# 4-Hydroxy-3-methylacetophenone

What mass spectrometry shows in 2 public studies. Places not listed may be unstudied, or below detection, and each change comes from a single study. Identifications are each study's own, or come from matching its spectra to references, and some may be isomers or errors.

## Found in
  feces (Homo sapiens): 1 study
  blood plasma (Homo sapiens): 1 study
  vitreous humor (Homo sapiens): 1 study

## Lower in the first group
  exclusive enteral nutrition diet vs omnivore diet — stool of healthy adult volunteers — 1.8x (n=10)